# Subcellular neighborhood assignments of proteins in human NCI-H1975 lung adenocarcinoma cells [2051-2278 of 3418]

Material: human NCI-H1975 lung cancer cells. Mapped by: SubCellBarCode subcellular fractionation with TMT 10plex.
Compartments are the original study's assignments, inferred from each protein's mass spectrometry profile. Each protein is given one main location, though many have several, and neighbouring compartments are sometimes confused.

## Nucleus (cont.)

| gene name | protein name | note |
| --- | --- | --- |
| METTL3 | N(6)-adenosine-methyltransferase catalytic subunit METTL3 |  |
| METTL4 | N(6)-adenine-specific methyltransferase METTL4 |  |
| MEX3A | RNA-binding protein MEX3A |  |
| MEX3C | RNA-binding E3 ubiquitin-protein ligase MEX3C |  |
| MFAP1 | Microfibrillar-associated protein 1 |  |
| MGA | MAX gene-associated protein |  |
| MICALL2 | MICAL-like protein 2 | UniProt's location: cell membrane and cell junction |
| MIER1 | Mesoderm induction early response protein 1 |  |
| MIER3 | Mesoderm induction early response protein 3 |  |
| MINPP1 | Multiple inositol polyphosphate phosphatase 1 | UniProt's location: endoplasmic reticulum and secreted |
| MIS12 | Protein MIS12 homolog |  |
| MIS18BP1 | Mis18-binding protein 1 |  |
| MKI67 | Proliferation marker protein Ki-67 |  |
| MKRN1 | E3 ubiquitin-protein ligase makorin-1 |  |
| MLH1 | DNA mismatch repair protein Mlh1 |  |
| MLH3 | DNA mismatch repair protein Mlh3 |  |
| MLLT1 | Protein ENL |  |
| MLLT10 | Protein AF-10 |  |
| MLLT3 | Protein AF-9 |  |
| MLLT6 | Protein AF-17 |  |
| MMS22L | Protein MMS22-like |  |
| MNAT1 | CDK-activating kinase assembly factor MAT1 |  |
| MNT | Max-binding protein MNT |  |
| MORC2 | ATPase MORC2 |  |
| MORC3 | MORC family CW-type zinc finger protein 3 |  |
| MORC4 | MORC family CW-type zinc finger protein 4 |  |
| MORF4L1 | Mortality factor 4-like protein 1 |  |
| MORF4L2 | Mortality factor 4-like protein 2 |  |
| MOV10 | Helicase MOV-10 |  |
| MPG | DNA-3-methyladenine glycosylase |  |
| MPHOSPH10 | U3 small nucleolar ribonucleoprotein protein MPP10 |  |
| MPHOSPH6 | M-phase phosphoprotein 6 |  |
| MPLKIP | M-phase-specific PLK1-interacting protein |  |
| MRE11 | Double-strand break repair protein MRE11 |  |
| MRFAP1 | MORF4 family-associated protein 1 |  |
| MRGBP | MRG/MORF4L-binding protein |  |
| MRNIP | MRN complex-interacting protein |  |
| MRTO4 | mRNA turnover protein 4 homolog |  |
| MSANTD2 | Myb/SANT-like DNA-binding domain-containing protein 2 |  |
| MSANTD3 | Myb/SANT-like DNA-binding domain-containing protein 3 |  |
| MSANTD4 | Myb/SANT-like DNA-binding domain-containing protein 4 |  |
| MSH2 | DNA mismatch repair protein Msh2 |  |
| MSH3 | DNA mismatch repair protein Msh3 |  |
| MSH6 | DNA mismatch repair protein Msh6 |  |
| MSI2 | RNA-binding protein Musashi homolog 2 | UniProt's location: cytoplasm |
| MSL1 | Male-specific lethal 1 homolog |  |
| MSL3 | MSL complex subunit 3 |  |
| MSRB3 | Methionine-R-sulfoxide reductase B3 | UniProt's location: endoplasmic reticulum and mitochondrion |
| MSX1 | Homeobox protein MSX-1 |  |
| MTA1 | Metastasis-associated protein MTA1 |  |
| MTA2 | Metastasis-associated protein MTA2 |  |
| MTF2 | Metal-response element-binding transcription factor 2 |  |
| MUS81 | Structure-specific endonuclease subunit MUS81 |  |
| MVP | Major vault protein |  |
| MX2 | Interferon-induced GTP-binding protein Mx2 |  |
| MYBBP1A | Myb-binding protein 1A |  |
| MYBL1 | Myb-related protein A |  |
| MYBL2 | Myb-related protein B |  |
| MYC | Myc proto-oncogene protein |  |
| MYDGF | Myeloid-derived growth factor | UniProt's location: secreted and endoplasmic reticulum |
| MYEF2 | Myelin expression factor 2 |  |
| MYLK | Myosin light chain kinase, smooth muscle | UniProt's location: cytoplasm and cell projection |
| MYNN | Myoneurin |  |
| MYSM1 | Deubiquitinase MYSM1 |  |
| NAB1 | NGFI-A-binding protein 1 |  |
| NAB2 | NGFI-A-binding protein 2 |  |
| NACA2 | Nascent polypeptide-associated complex subunit alpha-2 |  |
| NACC1 | Nucleus accumbens-associated protein 1 |  |
| NACC2 | Nucleus accumbens-associated protein 2 |  |
| NAF1 | H/ACA ribonucleoprotein complex non-core subunit NAF1 |  |
| NAGA | Alpha-N-acetylgalactosaminidase | UniProt's location: lysosome |
| NASP | Nuclear autoantigenic sperm protein |  |
| NAT10 | RNA cytidine acetyltransferase |  |
| NBN | Nibrin |  |
| NCAPD3 | Condensin-2 complex subunit D3 |  |
| NCAPH2 | Condensin-2 complex subunit H2 |  |
| NCBP1 | Nuclear cap-binding protein subunit 1 |  |
| NCBP2 | Nuclear cap-binding protein subunit 2 |  |
| NCBP3 | Nuclear cap-binding protein subunit 3 |  |
| NCL | Nucleolin |  |
| NCOA1 | Nuclear receptor coactivator 1 |  |
| NCOA2 | Nuclear receptor coactivator 2 |  |
| NCOA3 | Nuclear receptor coactivator 3 |  |
| NCOA5 | Nuclear receptor coactivator 5 |  |
| NCOA6 | Nuclear receptor coactivator 6 |  |
| NCOR1 | Nuclear receptor corepressor 1 |  |
| NCOR2 | Nuclear receptor corepressor 2 |  |
| NEIL1 | Endonuclease 8-like 1 |  |
| NEIL2 | Endonuclease 8-like 2 |  |
| NELFA | Negative elongation factor A |  |
| NELFB | Negative elongation factor B |  |
| NELFCD | Negative elongation factor C/D |  |
| NELFE | Negative elongation factor E |  |
| NEMP1 | Nuclear envelope integral membrane protein 1 |  |
| NEMP2 | Nuclear envelope integral membrane protein 2 |  |
| NENF | Neudesin | UniProt's location: secreted and extracellular space |
| NEPRO | Nucleolus and neural progenitor protein |  |
| NFATC2IP | NFATC2-interacting protein |  |
| NFIA | Nuclear factor 1 A-type |  |
| NFIB | Nuclear factor 1 B-type |  |
| NFIC | Nuclear factor 1 C-type |  |
| NFIL3 | Nuclear factor interleukin-3-regulated protein |  |
| NFKBIL1 | NF-kappa-B inhibitor-like protein 1 |  |
| NFX1 | Transcriptional repressor NF-X1 |  |
| NFYB | Nuclear transcription factor Y subunit beta |  |
| NFYC | Nuclear transcription factor Y subunit gamma |  |
| NGDN | Neuroguidin |  |
| NIFK | MKI67 FHA domain-interacting nucleolar phosphoprotein |  |
| NIP7 | 60S ribosome subunit biogenesis protein NIP7 homolog |  |
| NIPBL | Nipped-B-like protein |  |
| NKAPD1 | Uncharacterized protein NKAPD1 |  |
| NKRF | NF-kappa-B-repressing factor |  |
| NKTR | NK-tumor recognition protein | UniProt's location: cell membrane |
| NLE1 | Notchless protein homolog 1 |  |
| NLRP1 | NACHT, LRR and PYD domains-containing protein 1 |  |
| NMNAT1 | Nicotinamide/nicotinic acid mononucleotide adenylyltransferase 1 |  |
| NOC2L | Nucleolar complex protein 2 homolog |  |
| NOC3L | Nucleolar complex protein 3 homolog |  |
| NOC4L | Nucleolar complex protein 4 homolog |  |
| NOG | Noggin | UniProt's location: secreted |
| NOL10 | Nucleolar protein 10 |  |
| NOL11 | Nucleolar protein 11 |  |
| NOL4L | Nucleolar protein 4-like |  |
| NOL6 | Nucleolar protein 6 |  |
| NOL7 | U3 small nucleolar RNA-associated protein NOL7 |  |
| NOL8 | Nucleolar protein 8 |  |
| NOL9 | Polynucleotide 5'-hydroxyl-kinase NOL9 |  |
| NOLC1 | Nucleolar and coiled-body phosphoprotein 1 |  |
| NOM1 | Nucleolar MIF4G domain-containing protein 1 |  |
| NONO | Non-POU domain-containing octamer-binding protein |  |
| NOP14 | Nucleolar protein 14 |  |
| NOP16 | Nucleolar protein 16 |  |
| NOP2 | 28S rRNA (cytosine(4447)-C(5))-methyltransferase |  |
| NOP53 | Ribosome biogenesis protein NOP53 |  |
| NOP56 | Nucleolar protein 56 |  |
| NOP58 | Nucleolar protein 58 |  |
| NOP9 | Nucleolar protein 9 |  |
| NOSIP | Nitric oxide synthase-interacting protein |  |
| NOVA1 | RNA-binding protein Nova-1 |  |
| NPLOC4 | Nuclear protein localization protein 4 homolog |  |
| NPM1 | Nucleophosmin |  |
| NPM3 | Nucleoplasmin-3 |  |
| NR1D2 | Nuclear receptor subfamily 1 group D member 2 |  |
| NR1H2 | Oxysterols receptor LXR-beta |  |
| NRCAM | Neuronal cell adhesion molecule | UniProt's location: cell membrane and cell projection |
| NRDE2 | Nuclear exosome regulator NRDE2 |  |
| NRF1 | Nuclear respiratory factor 1 |  |
| NSA2 | Ribosome biogenesis protein NSA2 homolog |  |
| NSD1 | Histone-lysine N-methyltransferase, H3 lysine-36 specific |  |
| NSD2 | Histone-lysine N-methyltransferase NSD2 |  |
| NSD3 | Histone-lysine N-methyltransferase NSD3 |  |
| NSL1 | Kinetochore-associated protein NSL1 homolog |  |
| NSMCE3 | Non-structural maintenance of chromosomes element 3 homolog |  |
| NSMCE4A | Non-structural maintenance of chromosomes element 4 homolog A |  |
| NSRP1 | Nuclear speckle splicing regulatory protein 1 |  |
| NSUN2 | RNA cytosine C(5)-methyltransferase NSUN2 |  |
| NSUN5 | 28S rRNA (cytosine-C(5))-methyltransferase |  |
| NTN1 | Netrin-1 | UniProt's location: secreted and cytoplasm |
| NUAK1 | NUAK family SNF1-like kinase 1 |  |
| NUDT21 | Cleavage and polyadenylation specificity factor subunit 5 |  |
| NUFIP1 | FMR1-interacting protein NUFIP1 |  |
| NUFIP2 | FMR1-interacting protein NUFIP2 |  |
| NUP107 | Nuclear pore complex protein Nup107 |  |
| NUP133 | Nuclear pore complex protein Nup133 |  |
| NUP153 | Nuclear pore complex protein Nup153 |  |
| NUP155 | Nuclear pore complex protein Nup155 |  |
| NUP160 | Nuclear pore complex protein Nup160 |  |
| NUP205 | Nuclear pore complex protein Nup205 |  |
| NUP210 | Nuclear pore membrane glycoprotein 210 |  |
| NUP214 | Nuclear pore complex protein Nup214 |  |
| NUP35 | Nucleoporin NUP35 |  |
| NUP50 | Nuclear pore complex protein Nup50 |  |
| NUP98 | Nuclear pore complex protein Nup98-Nup96 |  |
| NUSAP1 | Nucleolar and spindle-associated protein 1 |  |
| NVL | Nuclear valosin-containing protein-like |  |
| NXF1 | Nuclear RNA export factor 1 |  |
| NXT1 | NTF2-related export protein 1 |  |
| NXT2 | NTF2-related export protein 2 |  |
| OASL | 2'-5'-oligoadenylate synthase-like protein |  |
| OGFOD1 | Prolyl 3-hydroxylase OGFOD1 |  |
| OGG1 | N-glycosylase/DNA lyase |  |
| OR4K3 | Olfactory receptor 4K3 | UniProt's location: cell membrane |
| ORC1 | Origin recognition complex subunit 1 |  |
| ORC2 | Origin recognition complex subunit 2 |  |
| ORC3 | Origin recognition complex subunit 3 |  |
| ORC4 | Origin recognition complex subunit 4 |  |
| ORC6 | Origin recognition complex subunit 6 |  |
| OSER1 | Oxidative stress-responsive serine-rich protein 1 |  |
| OTUD4 | OTU domain-containing protein 4 |  |
| OXCT1 | Succinyl-CoA:3-ketoacid coenzyme A transferase 1, mitochondrial | UniProt's location: mitochondrion |
| OXSM | 3-oxoacyl-[acyl-carrier-protein] synthase, mitochondrial | UniProt's location: mitochondrion |
| P3H3 | Prolyl 3-hydroxylase 3 | UniProt's location: endoplasmic reticulum |
| P4HA1 | Prolyl 4-hydroxylase subunit alpha-1 | UniProt's location: endoplasmic reticulum |
| P4HA2 | Prolyl 4-hydroxylase subunit alpha-2 | UniProt's location: endoplasmic reticulum |
| P4HB | Protein disulfide-isomerase | UniProt's location: endoplasmic reticulum and melanosome |
| PABPC1 | Polyadenylate-binding protein 1 |  |
| PABPC1L | Polyadenylate-binding protein 1-like | UniProt's location: cytoplasm |
| PABPC4 | Polyadenylate-binding protein 4 | UniProt's location: cytoplasm |
| PAF1 | RNA polymerase II-associated factor 1 homolog |  |
| PAK1IP1 | p21-activated protein kinase-interacting protein 1 |  |
| PAPD5 | Terminal nucleotidyltransferase 4B |  |
| PAPOLA | Poly(A) polymerase alpha |  |
| PAPOLG | Poly(A) polymerase gamma |  |
| PAPPA | Pappalysin-1 | UniProt's location: secreted |
| PARN | Poly(A)-specific ribonuclease PARN |  |
| PARP1 | Poly [ADP-ribose] polymerase 1 |  |
| PARP2 | Poly [ADP-ribose] polymerase 2 |  |
| PARP4 | Protein mono-ADP-ribosyltransferase PARP4 |  |
| PATZ1 | POZ-, AT hook-, and zinc finger-containing protein 1 |  |
| PAXBP1 | PAX3- and PAX7-binding protein 1 |  |
| PBRM1 | Protein polybromo-1 |  |
| PBX1 | Pre-B-cell leukemia transcription factor 1 |  |
| PBX2 | Pre-B-cell leukemia transcription factor 2 |  |
| PBX3 | Pre-B-cell leukemia transcription factor 3 |  |
| PCBP4 | Poly(rC)-binding protein 4 | UniProt's location: cytoplasm |
| PCDHA12 | Protocadherin alpha-12 | UniProt's location: cell membrane |
| PCF11 | Pre-mRNA cleavage complex 2 protein Pcf11 |  |
| PCGF1 | Polycomb group RING finger protein 1 |  |
| PCGF2 | Polycomb group RING finger protein 2 |  |
| PCGF3 | Polycomb group RING finger protein 3 |  |
| PCGF5 | Polycomb group RING finger protein 5 |  |
| PCIF1 | mRNA (2'-O-methyladenosine-N(6)-)-methyltransferase |  |
| PDCD11 | Protein RRP5 homolog |  |
| PDCD4 | Programmed cell death protein 4 |  |
| PDCD7 | Programmed cell death protein 7 |  |
| PDIA3 | Protein disulfide-isomerase A3 | UniProt's location: endoplasmic reticulum and melanosome |
| PDIA4 | Protein disulfide-isomerase A4 | UniProt's location: endoplasmic reticulum and melanosome |
| PDIA5 | Protein disulfide-isomerase A5 | UniProt's location: endoplasmic reticulum |